## atp2a1l Calcium-transporting ATPase, Danio rerio [A0A2R8RK22]

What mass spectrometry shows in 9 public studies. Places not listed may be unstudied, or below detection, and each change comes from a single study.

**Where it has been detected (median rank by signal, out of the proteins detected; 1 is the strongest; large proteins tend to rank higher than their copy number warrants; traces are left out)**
* larva; no. 110 of 1300 (1 study)
* eye; no. 140 of 1700 (2 studies, 130 to 140)
* liver; no. 96 of 700 (1 study)
* larval trunk; no. 360 of 5700 (1 study)
* atrium; no. 360 of 5300 (1 study)
* testis; no. 220 of 1100 (1 study)
* gastrointestinal tract; no. 380 of 1700 (1 study)
* embryo; no. 740 of 1500 (1 study)
* ventricle; no. 3400 of 5000 (1 study)

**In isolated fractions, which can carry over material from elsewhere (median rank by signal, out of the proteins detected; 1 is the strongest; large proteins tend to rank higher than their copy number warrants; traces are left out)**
* skeletal muscle, mitochondria; no. 5 of 1100 (1 study)